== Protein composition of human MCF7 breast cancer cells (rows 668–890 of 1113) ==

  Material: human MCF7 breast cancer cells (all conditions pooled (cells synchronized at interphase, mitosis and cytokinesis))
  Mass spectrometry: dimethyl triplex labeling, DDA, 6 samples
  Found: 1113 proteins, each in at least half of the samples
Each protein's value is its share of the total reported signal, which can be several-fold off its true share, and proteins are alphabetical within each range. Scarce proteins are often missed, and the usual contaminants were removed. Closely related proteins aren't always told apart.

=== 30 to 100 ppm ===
3-ketoacyl-CoA thiolase, peroxisomal (ACAA1) [P09110]; Apoptotic chromatin condensation inducer in the nucleus (ACIN1) [Q9UKV3]; Aconitate hydratase, mitochondrial (ACO2) [Q99798]; Actin-related protein 2 (ACTR2) [P61160]; Adenosine kinase (ADK) [P55263]; Aminoacyl tRNA synthase complex-interacting multifunctional protein 2 (AIMP2) [Q13155]; Adenylate kinase isoenzyme 1 (AK1) [P00568]; Aflatoxin B1 aldehyde reductase member 2 (AKR7A2/AKR7L) [O43488]; Acidic leucine-rich nuclear phosphoprotein 32 family member E (ANP32E) [Q9BTT0]; Annexin A3 (ANXA3) [P12429]; Annexin A4 (ANXA4) [P09525]; AP-1 complex subunit beta-1 (AP1B1) [Q10567]; AP-2 complex subunit alpha-1 (AP2A1) [O95782]; AP-2 complex subunit mu (AP2M1) [Q96CW1]; Acylamino-acid-releasing enzyme (APEH) [P13798]; ADP-ribosylation factor GTPase-activating protein 1 (ARFGAP1) [Q8N6T3]; Rho GTPase-activating protein 1 (ARHGAP1) [Q07960]; Damage-control phosphatase ARMT1 (ARMT1) [Q9H993]; Actin-related protein 2/3 complex subunit 5 (ARPC5) [O15511]; Plasma membrane calcium-transporting ATPase 4 (ATP2B4/ATP2B1) [P23634]; ATP synthase F(1) complex subunit gamma, mitochondrial (ATP5F1C) [P36542]; ATP synthase F(1) complex subunit delta, mitochondrial (ATP5F1D) [P30049].
V-type proton ATPase subunit d 1 (ATP6V0D1) [P61421]; V-type proton ATPase catalytic subunit A (ATP6V1A) [P38606]; Large proline-rich protein BAG6 (BAG6) [P46379]; Bcl-2-associated transcription factor 1 (BCLAF1) [Q9NYF8]; Biliverdin reductase A (BLVRA) [P53004]; 3'(2'),5'-bisphosphate nucleotidase 1 (BPNT1) [O95861]; Mitotic checkpoint protein BUB3 (BUB3) [O43684]; eIF5-mimic protein 2 (BZW1) [Q7L1Q6]; Calumenin (CALU) [O43852]; Calpain-1 catalytic subunit (CAPN1) [P07384]; Caprin-1 (CAPRIN1) [Q14444]; Calpastatin (CAST) [P20810]; Chromobox protein homolog 1 (CBX1) [P83916]; Coiled-coil domain-containing protein 124 (CCDC124) [Q96CT7]; CD59 glycoprotein (CD59) [P13987]; Carboxymethylenebutenolidase homolog (CMBL) [Q96DG6]; CCHC-type zinc finger nucleic acid binding protein (CNBP) [P62633]; Cytosolic non-specific dipeptidase (CNDP2) [Q96KP4]; Coatomer subunit epsilon (COPE) [O14579]; COP9 signalosome complex subunit 8 (COPS8) [Q99627]; Cytochrome c oxidase subunit 5A, mitochondrial (COX5A) [P20674]; Cold shock domain-containing protein E1 (CSDE1) [O75534].
Casein kinase II subunit alpha (CSNK2A1/CSNK2A3) [P68400]; Cathepsin B (CTSB) [P07858]; Drebrin (DBN1) [Q16643]; Drebrin-like protein (DBNL) [Q9UJU6]; Dynactin subunit 1 (DCTN1) [Q14203]; dCTP pyrophosphatase 1 (DCTPP1) [Q9H773]; ATP-dependent RNA helicase DDX19A (DDX19A/DDX19B) [Q9NUU7]; Probable ATP-dependent RNA helicase DDX46 (DDX46) [Q7L014]; Protein DEK (DEK) [P35659]; ATP-dependent RNA helicase DHX15 (DHX15) [O43143]; DnaJ homolog subfamily B member 11 (DNAJB11) [Q9UBS4]; DnaJ homolog subfamily C member 9 (DNAJC9) [Q8WXX5]; 5-hydroxymethyl-dUMP N-hydrolase (DNPH1) [O43598]; Destrin (DSTN) [P60981]; Deoxyuridine 5'-triphosphate nucleotidohydrolase, mitochondrial (DUT) [P33316]; Dynein light chain roadblock-type 1 (DYNLRB1) [Q9NP97]; Eukaryotic translation initiation factor 2A (EIF2A) [Q9BY44]; Eukaryotic translation initiation factor 2 subunit 2 (EIF2S2) [P20042]; Eukaryotic translation initiation factor 3 subunit A (EIF3A) [Q14152]; Eukaryotic translation initiation factor 3 subunit G (EIF3G) [O75821]; Eukaryotic translation initiation factor 4 gamma 2 (EIF4G2) [P78344]; Elongin-C (ELOC) [Q15369].
Gamma-enolase (ENO2/ENO3) [P09104]; Endoplasmic reticulum resident protein 44 (ERP44) [Q9BS26]; Extended synaptotagmin-1 (ESYT1) [Q9BSJ8]; Protein FAM50A (FAM50A) [Q14320]; Phenylalanine--tRNA ligase beta subunit (FARSB) [Q9NSD9]; Mitochondrial fission 1 protein (FIS1) [Q9Y3D6]; Fascin (FSCN1) [Q16658]; Ras GTPase-activating protein-binding protein 2 (G3BP2) [Q9UN86]; GDNF family receptor alpha-1 (GFRA1) [P56159]; Glutaredoxin-related protein 5, mitochondrial (GLRX5) [Q86SX6]; Glutamate dehydrogenase 1, mitochondrial (GLUD1/GLUD2) [P00367]; N-acetylglucosamine-6-sulfatase (GNS) [P15586]; Glyoxylate reductase/hydroxypyruvate reductase (GRHPR) [Q9UBQ7]; Eukaryotic peptide chain release factor GTP-binding subunit ERF3A (GSPT1) [P15170]; Glutathione reductase, mitochondrial (GSR) [P00390]; General transcription factor II-I (GTF2I) [P78347]; Glycogenin-1 (GYG1) [P46976]; Histidine--tRNA ligase, cytoplasmic (HARS1) [P12081]; Histone acetyltransferase type B catalytic subunit (HAT1) [O14929]; Host cell factor 1 (HCFC1) [P51610]; Heme-binding protein 1 (HEBP1) [Q9NRV9]; Beta-hexosaminidase subunit beta (HEXB) [P07686].
Hexokinase-1 (HK1) [P19367]; High mobility group protein B3 (HMGB3) [O15347]; Hydroxymethylglutaryl-CoA synthase, cytoplasmic (HMGCS1) [Q01581]; Non-histone chromosomal protein HMG-17 (HMGN2) [P05204]; Heat shock protein beta-8 (HSPB8) [Q9UJY1]; E3 ubiquitin-protein ligase HUWE1 (HUWE1) [Q7Z6Z7]; Insulin-degrading enzyme (IDE) [P14735]; Interleukin enhancer-binding factor 2 (ILF2) [Q12905]; Importin-4 (IPO4) [Q8TEX9]; Isochorismatase domain-containing protein 1 (ISOC1) [Q96CN7]; Inositol-tetrakisphosphate 1-kinase (ITPK1) [Q13572]; KN motif and ankyrin repeat domain-containing protein 4 (KANK4) [Q5T7N3]; Kinesin light chain 1 (KLC1/KLC2) [Q07866]; LIM and SH3 domain protein 1 (LASP1) [Q14847]; Galectin-3-binding protein (LGALS3BP) [Q08380]; U6 snRNA-associated Sm-like protein LSm8 (LSM8) [O95777]; Lanosterol synthase (LSS) [P48449]; Latexin (LXN) [Q9BS40]; RRM domain-containing protein (M0QYT0); Mesencephalic astrocyte-derived neurotrophic factor (MANF) [P55145]; Dual specificity mitogen-activated protein kinase kinase 2 (MAP2K2/MAP2K1) [P36507]; Microtubule-associated protein 4 (MAP4) [P27816].
MARCKS-related protein (MARCKSL1) [P49006]; Methylcrotonoyl-CoA carboxylase beta chain, mitochondrial (MCCC2) [Q9HCC0]; DNA replication licensing factor MCM5 (MCM5) [P33992]; DNA replication licensing factor MCM6 (MCM6) [Q14566]; Mitochondrial carrier homolog 2 (MTCH2) [Q9Y6C9]; Myotrophin (MTPN) [P58546]; Diphosphomevalonate decarboxylase (MVD) [P53602]; c-Myc-binding protein (MYCBP) [Q99417]; Myosin-10 (MYH10) [P35580]; Unconventional myosin-Ib (MYO1B) [O43795]; Unconventional myosin-Ic (MYO1C) [O00159]; Myoferlin (MYOF) [Q9NZM1]; Nicotinamide phosphoribosyltransferase (NAMPT) [P43490]; Nucleosome assembly protein 1-like 4 (NAP1L4) [Q99733]; Nuclear cap-binding protein subunit 1 (NCBP1) [Q09161]; Nucleolar protein 58 (NOP58) [Q9Y2X3]; Probable aminopeptidase NPEPL1 (NPEPL1) [Q8NDH3]; Vesicle-fusing ATPase (NSF) [P46459]; RNA cytosine C(5)-methyltransferase NSUN2 (NSUN2) [Q08J23]; Obg-like ATPase 1 (OLA1) [Q9NTK5]; Bifunctional 3'-phosphoadenosine 5'-phosphosulfate synthase 1 (PAPSS1) [O43252]; Poly [ADP-ribose] polymerase 1 (PARP1) [P09874].
PCNA-associated factor (PCLAF) [Q15004]; 28 kDa heat- and acid-stable phosphoprotein (PDAP1) [Q13442]; Programmed cell death protein 10 (PDCD10) [Q9BUL8]; Xaa-Pro dipeptidase (PEPD) [P12955]; Phosphoacetylglucosamine mutase (PGM3) [O95394]; 14 kDa phosphohistidine phosphatase (PHPT1) [Q9NRX4]; Inorganic pyrophosphatase 2, mitochondrial (PPA2) [Q9H2U2]; Protein phosphatase 1G (PPM1G) [O15355]; Protein phosphatase 1 regulatory subunit 7 (PPP1R7) [Q15435]; Serine/threonine-protein phosphatase 2A catalytic subunit alpha isoform (PPP2CA/PPP2CB) [P67775]; Protein arginine N-methyltransferase 5 (PRMT5) [O14744]; U4/U6 small nuclear ribonucleoprotein Prp4 (PRPF4) [O43172]; Ribose-phosphate pyrophosphokinase 1 (PRPS1/PRPS2/PRPS1L1) [P60891]; 26S proteasome non-ATPase regulatory subunit 10 (PSMD10) [O75832]; 26S proteasome non-ATPase regulatory subunit 5 (PSMD5) [Q16401]; 26S proteasome non-ATPase regulatory subunit 6 (PSMD6) [Q15008]; 26S proteasome non-ATPase regulatory subunit 7 (PSMD7) [P51665]; 26S proteasome non-ATPase regulatory subunit 8 (PSMD8) [P48556]; 26S proteasome non-ATPase regulatory subunit 9 (PSMD9) [O00233]; Proteasome activator complex subunit 3 (PSME3) [P61289]; Serine/threonine-protein phosphatase 2A activator (PTPA) [Q15257]; Poly(U)-binding-splicing factor PUF60 (PUF60) [Q9UHX1].
Apoptosis-associated speck-like protein containing a CARD (PYCARD) [Q9ULZ3]; Partner of Y14 and mago (PYM1) [Q9BRP8]; Ras-related protein Rab-10 (RAB10) [P61026]; Ras-related protein Rab-18 (RAB18) [Q9NP72]; Ras-related protein Rab-1A (RAB1A) [P62820]; UV excision repair protein RAD23 homolog A (RAD23A) [P54725]; Rap1 GTPase-GDP dissociation stimulator 1 (RAP1GDS1) [P52306]; Histone-binding protein RBBP4 (RBBP4) [Q09028]; RNA-binding protein 25 (RBM25) [P49756]; RNA-binding protein 39 (RBM39) [Q14498]; RNA-binding protein 4 (RBM4) [Q9BWF3]; Receptor expression-enhancing protein 5 (REEP5) [Q00765]; Aminopeptidase B (RNPEP) [Q9H4A4]; Ribosomal protein eS27-like (RPS27L) [Q71UM5]; Ribonucleoside-diphosphate reductase large subunit (RRM1) [P23921]; Ribosomal L1 domain-containing protein 1 (RSL1D1) [O76021]; RNA transcription, translation and transport factor protein (RTRAF) [Q9Y224]; Protein S100-A16 (S100A16) [Q96FQ6]; SUMO-activating enzyme subunit 1 (SAE1) [Q9UBE0]; Scaffold attachment factor B1 (SAFB/SAFB2) [Q15424]; SAP domain-containing ribonucleoprotein (SARNP) [P82979]; Sterol carrier protein 2 (SCP2) [P22307].
Secernin-1 (SCRN1) [Q12765]; Protein SEC13 homolog (SEC13) [P55735]; Vesicle-trafficking protein SEC22b (SEC22B) [O75396]; Protein transport protein Sec24C (SEC24C) [P53992]; Protein transport protein Sec31A (SEC31A) [O94979]; SERPINE1 mRNA-binding protein 1 (SERBP1) [Q8NC51]; Leukocyte elastase inhibitor (SERPINB1) [P30740]; Splicing factor 1 (SF1) [Q15637]; Splicing factor 3A subunit 3 (SF3A3) [Q12874]; WD40 repeat-containing protein SMU1 (SMU1) [Q2TAY7]; U5 small nuclear ribonucleoprotein 40 kDa protein (SNRNP40) [Q96DI7]; U1 small nuclear ribonucleoprotein 70 kDa (SNRNP70) [P08621]; U1 small nuclear ribonucleoprotein A (SNRPA) [P09012]; U2 small nuclear ribonucleoprotein A' (SNRPA1) [P09661]; Sorting nexin-1 (SNX1) [Q13596]; Sorting nexin-2 (SNX2) [O60749]; Sorting nexin-5 (SNX5) [Q9Y5X3]; Kunitz-type protease inhibitor 2 (SPINT2) [O43291]; Sepiapterin reductase (SPR) [P35270]; Sorcin (SRI) [P30626]; Serine/arginine-rich splicing factor 9 (SRSF9) [Q13242]; FACT complex subunit SSRP1 (SSRP1) [Q08945].
Signal transducer and activator of transcription 1-alpha/beta (STAT1) [P42224]; Serine/threonine-protein kinase 26 (STK26/STK25) [Q9P289]; E3 ubiquitin-protein ligase CHIP (STUB1) [Q9UNE7]; Sulfotransferase 2B1 (SULT2B1) [O00204]; TAR DNA-binding protein 43 (TARDBP) [Q13148]; Very-long-chain enoyl-CoA reductase (TECR) [Q9NZ01]; Thyroid hormone receptor-associated protein 3 (THRAP3) [Q9Y2W1]; Thioredoxin-related transmembrane protein 1 (TMX1) [Q9H3N1]; Transportin-1 (TNPO1) [Q92973]; Tropomyosin beta chain (TPM2/TPM1) [P07951]; Nucleoprotein TPR (TPR) [P12270]; Transformer-2 protein homolog beta (TRA2B) [P62995]; Thyroid receptor-interacting protein 6 (TRIP6) [Q15654]; Multifunctional methyltransferase subunit TRM112-like protein (TRMT112) [Q9UI30]; Translin (TSN) [Q15631]; Thioredoxin domain-containing protein 5 (TXNDC5) [Q8NBS9]; Thioredoxin-like protein 1 (TXNL1) [O43396]; Splicing factor U2AF 35 kDa subunit (U2AF1) [Q01081]; Ubiquilin-1 (UBQLN1/UBQLN4/UBQLN2) [Q9UMX0]; Regulator of nonsense transcripts 1 (UPF1) [Q92900]; Cytochrome b-c1 complex subunit 2, mitochondrial (UQCRC2) [P22695]; General vesicular transport factor p115 (USO1) [O60763].
Vesicle-associated membrane protein-associated protein B/C (VAPB) [O95292]; Vinculin (VCL) [P18206]; Vacuolar protein sorting-associated protein 29 (VPS29) [Q9UBQ0].